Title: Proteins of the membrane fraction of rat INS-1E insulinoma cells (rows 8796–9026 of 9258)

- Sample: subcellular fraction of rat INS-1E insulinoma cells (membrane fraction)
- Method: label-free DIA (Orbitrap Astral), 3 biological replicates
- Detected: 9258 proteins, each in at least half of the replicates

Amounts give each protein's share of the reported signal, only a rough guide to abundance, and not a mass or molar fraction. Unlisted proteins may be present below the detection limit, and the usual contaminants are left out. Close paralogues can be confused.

rank	gene	accession	name	share (ppm)
8796	Adcy8	P40146	Adenylate cyclase type 8	0.33
8797	Ypel2	D4AAS2	Protein yippee-like	0.32
8798	Maff	A0A8I6AW56	MAF bZIP transcription factor F	0.32
8799	Steap3	Q5RKL5	Metalloreductase STEAP3	0.32
8800	Mcrip2	A0A8I6A8M7	MAPK regulated co-repressor interacting protein 2	0.32
8801	Orai1	Q5M848	Calcium release-activated calcium channel protein 1	0.32
8802	Kcnk12	Q9ERS1	Potassium channel subfamily K member 12	0.32
8803	Cpne8	B5DEX3	Copine-8	0.32
8804	Cd320	Q5HZW5	CD320 antigen	0.32
8805	Zfp867	F1LSH5	Zinc finger protein 791	0.31
8806	Ppard	A0ABK0L3R8	Peroxisome proliferator-activated receptor delta	0.31
8807	Paip2	Q6AXZ0	Polyadenylate-binding protein-interacting protein 2	0.31
8808	Slc25a48	A0ABK0LGQ9	Solute carrier family 25, member 48	0.31
8809	Slc46a1	Q5EBA8	Proton-coupled folate transporter	0.31
8810	Cenpa	A6HAC7	Histone H3-like centromeric protein A	0.31
8811	Zbtb18	Q9JKY3	Zinc finger and BTB domain-containing protein 18	0.31
8812	Ubiad1	D3ZG27	UbiA prenyltransferase domain-containing protein 1	0.31
8813	Lnx2	D3ZRH6	Ligand of Numb protein X 2	0.31
8814	Kirrel1	Q6X936	Kin of IRRE-like protein 1	0.31
8815	Crot	P11466	Peroxisomal carnitine O-octanoyltransferase	0.31
8816	Slc19a1	Q62866	Reduced folate transporter	0.31
8817	Zfp395	D3ZPR2	Zinc finger protein 395	0.3
8818	Ppfia4	A0A8I5ZUF7	PTPRF interacting protein alpha 4	0.3
8819	Nrbf2	A0ABK0LUJ5	Nuclear receptor binding factor 2	0.3
8820	Zmat5	A0ABK0LEQ5	Zinc finger, matrin type 5	0.3
8821	Zfp160	A0A0G2K0R0	Zinc finger protein 160	0.3
8822	RGD1311745	A0A8L2Q233	Similar to RIKEN cDNA 1110059G10	0.3
8823	Galnt9	A0A0G2K4G1	Polypeptide N-acetylgalactosaminyltransferase	0.3
8824	Notch2	Q9QW30	Neurogenic locus notch homolog protein 2	0.3
8825	Zfp563	A0ABK0LSD1	Zinc finger protein 563	0.3
8826	Ssbp3	A0A8I5ZWL0	Single stranded DNA binding protein 3	0.3
8827	Mettl8	D3ZFN6	tRNA N(3)-cytidine methyltransferase	0.29
8828	Stoml1	D4A7E9	Stomatin-like protein 1	0.29
8829	Iqcc	M0RCW8	IQ motif containing C	0.29
8830	Ypel3	D4A0Y3	Yippee-like 3	0.29
8831	Fas	Q63199	Tumor necrosis factor receptor superfamily member 6	0.29
8832	Prkx	A0ABK0M1H9	Protein kinase cAMP-dependent X-linked catalytic subunit	0.29
8833	Zfp788	D4ACK9	Zinc finger protein 788	0.29
8834	Znf692	F6WEQ6	Zinc finger protein 692	0.29
8835	Gabra2	P23576	Gamma-aminobutyric acid receptor subunit alpha-2	0.29
8836	Snx10	F7FI04	Sorting nexin 10	0.29
8837	Fmnl1	A0A0G2JYU6	Formin-like 1	0.29
8838	Lynx1	D4A6F2	Ly-6/neurotoxin-like protein 1	0.29
8839	Fut4	Q62994	Alpha-(1,3)-fucosyltransferase 4	0.29
8840	Gen1	A0ABK0LR08	GEN1 Holliday junction 5' flap endonuclease	0.28
8841	Kbtbd8	B1H285	Kelch repeat and BTB domain-containing protein 8	0.28
8842	Rad51c	A0ABK0LNV9	DNA repair protein RAD51 homolog 3	0.28
8843	Mzt1	A0A8I5ZZ71	Mitotic spindle organizing protein 1	0.28
8844	Fance	F1M286	FA complementation group E	0.28
8845	Fzd3	M0RCN5	Frizzled-3	0.28
8846	Slc25a27	A6JJ30	Mitochondrial uncoupling protein 4	0.28
8847	Zyx	A0A8I6GKY5	Zyxin	0.28
8848	Cacng2	Q71RJ2	Voltage-dependent calcium channel gamma-2 subunit	0.28
8849	Fbxo5	A6KIN9	F-box protein 5	0.28
8850	Rab15	P35289	Ras-related protein Rab-15	0.28
8851	Tspan15	B0BN23	Tetraspanin	0.28
8852	Hsd17b11	Q6AYS8	Estradiol 17-beta-dehydrogenase 11	0.27
8853	Arhgef28	P0C6P5	Rho guanine nucleotide exchange factor 28	0.27
8854	Sall2	A0A0G2K6M7	Spalt-like transcription factor 2	0.27
8855	Sac3d1	D3ZT97	SAC3 domain containing 1	0.27
8856	Rfx7	E9PT49	Regulatory factor X, 7	0.27
8857	Ifgga2l2	Q566C9	Interferon-gamma-inducible GTPase 2 like 2	0.27
8858	Proser3	F7ELW7	Proline and serine rich 3	0.27
8859	Dennd2d	A6HUQ3	DENN domain containing 2D	0.27
8860	Gpr6	P51651	G-protein coupled receptor 6	0.27
8861	Tmem8b	A0ABK0M599	Transmembrane protein 8B	0.27
8862	Kiz	A0A8I6GHI8	Centrosomal protein kizuna	0.27
8863	Aldh8a1	D3ZXY4	2-aminomuconic semialdehyde dehydrogenase	0.27
8864	Xkr4	Q5GH59	XK-related protein 4	0.27
8865	Sesn3	A0ABK0LZQ4	Sestrin 3	0.27
8866	Gpatch2	A0ABK0L7P0	G patch domain containing 2	0.27
8867	Tsr3	D4A6X9	18S rRNA aminocarboxypropyltransferase	0.26
8868	Calml4	F7F9Q8	Calmodulin-like protein 4	0.26
8869	Slc6a15	Q08469	Sodium-dependent neutral amino acid transporter B(0)AT2	0.26
8870	Ip6k2	Q9R0U1	Inositol hexakisphosphate kinase 2	0.26
8871	Gmfg	A0ABK0LHS7	Glia maturation factor, gamma	0.26
8872	Hemk1	A6I2W7	peptide chain release factor N(5)-glutamine methyltransferase	0.26
8873	Nrm	A0ABK0L3S2	Protein phosphatase 1, regulatory subunit 18	0.26
8874	Kcnd2	Q63881	A-type voltage-gated potassium channel KCND2	0.26
8875	Robo1	A0A8I5ZZ95	Roundabout guidance receptor 1	0.26
8876	Zfp534l2	F1LZG2	Zinc finger protein 534 like 2	0.26
8877	Armcx5	D4A548	Armadillo repeat containing, X-linked 5	0.26
8878	Uspl1	M0R4X8	Ubiquitin specific peptidase like 1	0.25
8879	Nuak1	D3ZQN8	non-specific serine/threonine protein kinase	0.25
8880	Zdhhc15	A0ABK0LXW0	Palmitoyltransferase	0.25
8881	Slc8a3	P70549	Sodium/calcium exchanger 3	0.25
8882	Hs6st1	D4A6E6	Heparan-sulfate 6-O-sulfotransferase	0.25
8883	Anapc16	A0A8I6AKF1	Anaphase-promoting complex subunit 16	0.25
8884	E2f5	Q62814	Transcription factor E2F5	0.25
8885	Foxa3	P32183	Hepatocyte nuclear factor 3-gamma	0.25
8886	Zmynd19	Q7TSV3	Zinc finger MYND domain-containing protein 19	0.25
8887	Fancc	O35870	Fanconi anemia group C protein homolog	0.25
8888	Zfp878	A0A0G2KB80	Zinc finger protein 878	0.25
8889	Adarb2	P97616	Double-stranded RNA-specific editase B2	0.25
8890	Tepsin	G3V8Y7	AP-4 complex accessory subunit Tepsin	0.25
8891	Adam12	F1M9Z9	ADAM metallopeptidase domain 12	0.25
8892	Zc4h2	A0A0G2K2W7	Zinc finger C4H2-type containing	0.24
8893	Ifrd2	Q0ZFS6	Interferon-related developmental regulator 2	0.24
8894	Slc30a4	O55174	Probable proton-coupled zinc antiporter SLC30A4	0.24
8895	Elk3	A0A8I6AFZ2	ETS transcription factor ELK3	0.24
8896	Cep192	A0A8I6A567	SEH1-like nucleoporin	0.24
8897	Dmd	P11530	Dystrophin	0.24
8898	Atp13a2	F1MAA4	Polyamine-transporting ATPase 13A2	0.24
8899	Znf639	Q5PPG4	Zinc finger protein 639	0.24
8900	Nemp2	P0C8N6	Nuclear envelope integral membrane protein 2	0.24
8901	Camkmt	B0K012	Calmodulin-lysine N-methyltransferase	0.24
8902	Vamp1	Q63666	Vesicle-associated membrane protein 1	0.24
8903	Kcnq1	Q9Z0N7	Potassium voltage-gated channel subfamily KQT member 1	0.24
8904	Phlda3	Q5PQT7	Pleckstrin homology-like domain family A member 3	0.24
8905	Bivm	D4A204	Basic, immunoglobulin-like variable motif containing	0.24
8906	Pdik1l	D3ZKW5	Serine/threonine-protein kinase PDIK1L	0.23
8907	Mfng	A0ABK0L658	MFNG O-fucosylpeptide 3-beta-N-acetylglucosaminyltransferase	0.23
8908	Ago4	F1LUQ5	Protein argonaute-4	0.23
8909	C11h21orf91	A0A8I6ARB3	Similar to human chromosome 21 open reading frame 91	0.23
8910	Sox4	A0A8I5ZQY6	Transcription factor SOX	0.23
8911	Klhl5	Q1EG90	Kelch-like family member 5	0.23
8912	Msrb3	A0A8I5ZZ33	Peptide-methionine (R)-S-oxide reductase	0.23
8913	Klhl14	A0ABK0LWF4	Kelch-like family member 14	0.23
8914	R3hdm4	A0A8J8XLF6	R3H domain containing 4	0.23
8915	Ccnyl1	F1M4U0	Cyclin Y-like 1	0.23
8916	Napepld	Q769K2	N-acyl-phosphatidylethanolamine-hydrolyzing phospholipase D	0.23
8917	Klhl20	D3Z8N4	Kelch-like protein 20	0.22
8918	Entrep3	A0A8I6GFC2	Endosomal transmembrane epsin interactor 3	0.22
8919	Syt14	A0A8I6ALQ7	Synaptotagmin 14	0.22
8920	Skp2	A0ABZ3NNL8	S-phase kinase associated protein 2	0.22
8921	Cyp4v2	A2RRT9	Cytochrome P450 4V2	0.22
8922	Bub1	D4A5D3	Mitotic checkpoint serine/threonine-protein kinase BUB1	0.22
8923	Abca7	A0A8I6A4A6	ATP-binding cassette sub-family A member 7	0.21
8924	Gan	A0ABK0LN48	Gigaxonin	0.21
8925	Hbegf	Q06175	Proheparin-binding EGF-like growth factor	0.21
8926	Fam117a	A0A0G2QC58	Family with sequence similarity 117, member A	0.21
8927	Gk5	A0ABK0LYQ3	Glycerol kinase 5	0.21
8928	Trpm2	A0A8L2UH90	Transient receptor potential cation channel subfamily M member 2	0.21
8929	Frs3	Q52RG8	Fibroblast growth factor receptor substrate 3	0.21
8930	Mapkapk5	F1LN87	non-specific serine/threonine protein kinase	0.21
8931	Gmnn	D3ZWJ0	Geminin, DNA replication inhibitor	0.21
8932	Dlc1	Q63744	Rho GTPase-activating protein 7	0.21
8933	Mdm1	Q5PQN4	Nuclear protein MDM1	0.21
8934	Klhl29	A0ABK0LUV3	Kelch-like family member 29	0.2
8935	Mfsd4a	A0A0G2K6P5	Major facilitator superfamily domain-containing protein 4A	0.2
8936	Nxpe3	A0A0G2JYZ2	Neurexophilin and PC-esterase domain family, member 3	0.2
8937	St6gal1	P13721	Beta-galactoside alpha-2,6-sialyltransferase 1	0.2
8938	Tmem183	Q68FS7	Transmembrane protein 183	0.2
8939	Cdk5r1	P61810	Cyclin-dependent kinase 5 activator 1	0.2
8940	Dcaf4	D4A7F7	DDB1- and CUL4-associated factor 4	0.2
8941	Errfi1	P05432	ERBB receptor feedback inhibitor 1	0.2
8942	Fbxl2	F1M768	F-box and leucine-rich repeat protein 2	0.2
8943	Zfp90	Q4V8A8	Zinc finger protein 90	0.19
8944	Spata2L	D4A9H7	Spermatogenesis associated 2-like	0.19
8945	Zc3h12b	D4ACQ4	Zinc finger CCCH-type containing 12B	0.19
8946	Tmem50a	A0A8J8XSG2	Transmembrane protein 50A	0.19
8947	N4bp2l1	A0A0G2K1B7	NEDD4 binding protein 2-like 1	0.19
8948	Rsph9	A0A0G2KAI9	Radial spoke head protein 9 homolog	0.19
8949	N4bp1	D3ZT79	NEDD4-binding protein 1	0.19
8950	Atp2c1	Q64566	Calcium-transporting ATPase type 2C member 1	0.19
8951	Cry1	Q32Q86	Cryptochrome-1	0.18
8952	Tdrp	Q498E2	Testis development-related protein	0.18
8953	Dffb	A0A8I6AS11	DNA fragmentation factor subunit beta	0.18
8954	A0ABK0LPG7	A0ABK0LPG7	Carbonic anhydrase-related protein 11	0.18
8955	Ipmk	Q99NI4	Inositol polyphosphate multikinase	0.18
8956	Slc45a4	A0ABK0L8X8	Solute carrier family 45, member 4	0.18
8957	Msantd3	D4A3I3	Myb/SANT-like DNA-binding domain-containing protein 3	0.18
8958	Hhat	A0ABK0LWK5	Hedgehog acyltransferase	0.18
8959	Sult4a1	P63047	Sulfotransferase 4A1	0.17
8960	Cyp2c55	F1LM03	Cytochrome P450	0.17
8961	Nhs	A0A0G2JXJ0	NHS actin remodeling regulator	0.17
8962	Rgs16	Q4L0E9	Regulator of G-protein signaling 16	0.17
8963	Serping1	Q6P734	Plasma protease C1 inhibitor	0.17
8964	C1qa	P31720	Complement C1q subcomponent subunit A	0.17
8965	Ccdc77	A0A8I6GCW0	Coiled-coil domain containing 77	0.17
8966	Dab1	A0A0G2K0W1	DAB adaptor protein 1	0.17
8967	Entrep1	A0A0G2K3C3	Endosomal transmembrane epsin interactor 1	0.17
8968	Spred3	A0ABK0LXY1	Sprouty-related, EVH1 domain containing 3	0.17
8969	Mtf1	A0ABK0LQ90	Metal-regulatory transcription factor 1	0.17
8970	Otulinl	Q3B7D8	Inactive ubiquitin thioesterase OTULINL	0.17
8971	Gucy1b1	P20595	Guanylate cyclase soluble subunit beta-1	0.17
8972	ENSRNOG00000066827	A0A8I6A2J6	Zinc finger protein 431-like	0.17
8973	Zfat	A0ABK0LAS2	Zinc finger and AT hook domain containing	0.17
8974	C5h1orf159	A0A8I6G5R8	Similar to human chromosome 1 open reading frame 159	0.17
8975	Camta2	A0A8I6A2R7	Calmodulin binding transcription activator 2	0.17
8976	Klf5	F1LSL7	KLF transcription factor 5	0.17
8977	Ssbp4	A0A8I6G3T8	Single stranded DNA binding protein 4	0.16
8978	Jph3	A0ABK0KYJ8	Junctophilin	0.16
8979	Zfp9	B2GV60	Zfp9 protein	0.16
8980	C8h15orf39	A0ABK0LTP8	Similar to human chromosome 15 open reading frame 39	0.16
8981	Zfp182	M0RBY6	Zinc finger protein 182	0.16
8982	Tfcp2l1	D3ZHA6	Transcription factor CP2-like 1	0.16
8983	Il10rb	A0ABK0M5G5	Tissue factor	0.16
8984	Shisal1	A0ABK0KYG3	Shisa N-terminal domain-containing protein	0.16
8985	LOC134481691	A0A8I6B1W2	Taurine upregulated gene 1	0.16
8986	Sema3e	A0ABK0LIM3	Semaphorin 3E	0.16
8987	Crip2	P36201	Cysteine-rich protein 2	0.16
8988	Cul5	A0A0H2UHG3	Cullin-5	0.16
8989	Acsf2	Q499N5	Medium-chain acyl-CoA ligase ACSF2, mitochondrial	0.15
8990	Gal3st1	D3ZCT9	Galactose-3-O-sulfotransferase 1	0.15
8991	Chchd4	Q5BJN5	Mitochondrial intermembrane space import and assembly protein 40	0.15
8992	Caprin2	A0ABK0LMS0	Caprin family member 2	0.15
8993	Camta1	A0ABK0LCL7	Calmodulin binding transcription activator 1	0.15
8994	Mitf	O88368	Microphthalmia-associated transcription factor	0.15
8995	Dusp10	D3ZBG7	Dual specificity protein phosphatase 10	0.15
8996	Sgo1	D4A624	Shugoshin 1	0.15
8997	Rmi2	A0A8I6A014	RecQ-mediated genome instability protein 2	0.15
8998	Zeb1	Q62947	Zinc finger E-box-binding homeobox 1	0.15
8999	Mdm2	A0A0G2JVC1	E3 ubiquitin-protein ligase Mdm2	0.14
9000	Smad3	P84025	Mothers against decapentaplegic homolog 3	0.14
9001	Col3a1	P13941	Collagen alpha-1(III) chain	0.14
9002	Pim2	F1M419	non-specific serine/threonine protein kinase	0.14
9003	Plpp2	Q8K593	Phospholipid phosphatase 2	0.14
9004	Relb	D4A8H1	RELB proto-oncogene, NF-kB subunit	0.14
9005	Prkcz	P09217	Protein kinase C zeta type	0.14
9006	Pgap6	A0A0G2JV00	Post-GPI attachment to proteins 6	0.14
9007	Hpdl	Q5XIH9	4-hydroxyphenylpyruvate dioxygenase-like protein	0.14
9008	Crcp	Q8VHM6	DNA-directed RNA polymerase III subunit RPC9	0.13
9009	Kcnn2	A0A0G2JUD7	Potassium calcium-activated channel subfamily N member 2	0.13
9010	Ubox5	F7F9W0	U-box domain containing 5	0.13
9011	Zbtb48	G3V777	Zinc finger and BTB domain-containing protein 48	0.13
9012	Sprtn	D3ZVU1	DNA-dependent metalloprotease SPRTN	0.13
9013	Six5	A0A0G2K7K3	SIX homeobox 5	0.13
9014	Trpt1	A0ABK0M212	2'-phosphotransferase	0.13
9015	Gpr19	A0ABK0LAY7	G protein-coupled receptor 19	0.13
9016	Zfp428	A0A0G2K1B1	Zinc finger protein 428	0.13
9017	Rhpn1	A0A096MIZ0	Rhophilin, Rho GTPase binding protein 1	0.13
9018	Tet3	A0ABK0M1W8	Methylcytosine dioxygenase TET	0.13
9019	Cyp2u1	Q4V8D1	Cytochrome P450 2U1	0.13
9020	Otx1	Q63410	Homeobox protein OTX1	0.12
9021	Cep295	A0A0G2K417	Centrosomal protein 295	0.12
9022	Hcn3	Q9JKA8	Potassium/sodium hyperpolarization-activated cyclic nucleotide-gated channel 3	0.12
9023	Ccdc88c	A0A8I5ZTX2	Coiled-coil domain containing 88C	0.12
9024	Garnl3	A0A8I5ZUD1	GTPase activating Rap/RanGAP domain-like 3	0.12
9025	Foxn3	D3ZIJ7	Forkhead box protein N3	0.12
9026	Card6	A0A8I6GLM7	Caspase recruitment domain family, member 6	0.12